Chlorocebus sabaeus Semaphorin 7A (John Milton Hagen blood group) (SEMA7A)

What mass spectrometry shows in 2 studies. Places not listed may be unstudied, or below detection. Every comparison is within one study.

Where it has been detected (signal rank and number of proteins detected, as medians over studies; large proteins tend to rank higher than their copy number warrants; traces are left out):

Vero E6 cells  rank 2600 of 6100 (1 study)
Vero E6 cells (Chlorocebus sabaeus with Severe acute respiratory syndrome coronavirus 2)  rank 2800 of 6100 (1 study)
COS-7 cells  rank 4800 of 7900 (1 study)